# Hydrophobic compounds in freeze-dried raw beetroot (Beta vulgaris, Detroit Red)

The beet here is Detroit Red, a red table beet variety, which the study catalogues as sugarbeet. The edible root was bought at grocery stores, chopped, freeze-dried and ground, then profiled by reverse-phase liquid chromatography–mass spectrometry in positive mode to capture hydrophobic compounds.

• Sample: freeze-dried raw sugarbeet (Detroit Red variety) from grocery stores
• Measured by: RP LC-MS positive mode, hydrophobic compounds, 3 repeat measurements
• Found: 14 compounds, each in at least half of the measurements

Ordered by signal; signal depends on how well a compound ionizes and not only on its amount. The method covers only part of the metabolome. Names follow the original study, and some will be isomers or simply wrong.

• PA 18:2_18:2 (tentative)
• PA 16:0_18:2 (tentative)
• DGDG 16:0/18:2 (tentative)
• PA 18:1_18:2 (tentative)
• MGDG 18:2_18:2 (tentative)
• PA 16:0_18:1
• MGDG 16:0_18:2 (tentative)
• PA 18:2_18:3 (tentative)
• PA 16:0_18:3 (tentative)
• DGDG 18:2_18:2 (tentative)
• PG 16:0_18:2
• DGDG 18:2/18:3 (tentative)
• PG 16:0_18:1
• Heme

Phosphatidic acid species dominate, outranking the plastid galactolipids MGDG and DGDG; phosphatidic acid can build up when plant tissue is cut because phospholipase D becomes active, so part of it may form during preparation. Most glycerolipid assignments are tentative.